Title: citB (Aconitate hydratase A), Bacillus subtilis

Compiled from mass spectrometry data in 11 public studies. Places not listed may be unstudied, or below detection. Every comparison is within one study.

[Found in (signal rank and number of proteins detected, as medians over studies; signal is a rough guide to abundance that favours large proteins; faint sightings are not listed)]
- spores and germinating cells — rank 110 of 1500 (1 study)
- cultured cells — rank 120 of 1700 (6 studies, 12 to 560)
- pellicle biofilm — rank 190 of 2500 (1 study)
- spores — rank 570 of 1300 (1 study)

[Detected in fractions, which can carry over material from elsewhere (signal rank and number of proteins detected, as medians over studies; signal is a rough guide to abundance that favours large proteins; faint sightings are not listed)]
- cultured cells, cytosol — rank 56 of 930 (2 studies, 15 to 96)
- cultured cells, soluble fraction — rank 120 of 1700 (1 study)

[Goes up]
- 3% ethanol (60 min) vs untreated [Bacillus subtilis PY79 wild-type cells]: 14x (n=3)
- 3% ethanol (60 min) vs untreated, in stressosome deletion strain [Bacillus subtilis PY79 cells with clean deletion of rsbRA-rsbS and all other stressosome components]: 9.3x (n=3)
- 3% ethanol (60 min) vs untreated, in rsbRA/rsbS stop-codon strain [Bacillus subtilis PY79 cells with stop codons in rsbRA and rsbS and deletion of other stressosome components]: 9x (n=3)
- 30 min at 54 °C vs before heat shock, wild type [Bacillus subtilis cultures grown in LB medium at 37 °C]: 2.1x (n=3)
- 60 min at 54 °C vs before heat shock, wild type [Bacillus subtilis cultures grown in LB medium at 37 °C]: 3.6x (n=3)
- transition phase vs late exponential phase, wild type [Bacillus subtilis 168 cells grown in LB]: 2.2x (n=4)
- transition phase vs late exponential phase, ymcA deletion [Bacillus subtilis 168 cells grown in LB]: 6.2x (n=4)
- transition phase vs late exponential phase, (p)ppGpp0 mutant [Bacillus subtilis 168 cells grown in LB]: 2.4x (n=4)
- transition phase vs late exponential phase, (p)ppGpp0 ymcA double mutant [Bacillus subtilis 168 cells grown in LB]: 3.8x (n=4)

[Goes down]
- ymcA deletion vs wild type, 60 min after shift to 54 °C [Bacillus subtilis cultures grown in LB medium at 37 °C]: 2.5x (n=3)
- ymcA deletion vs wild type, late exponential phase [Bacillus subtilis 168 cells grown in LB]: 3.4x (n=4)
- ymcA deletion vs (p)ppGpp0 parent, late exponential phase [Bacillus subtilis 168 cells grown in LB]: 3.3x (n=4)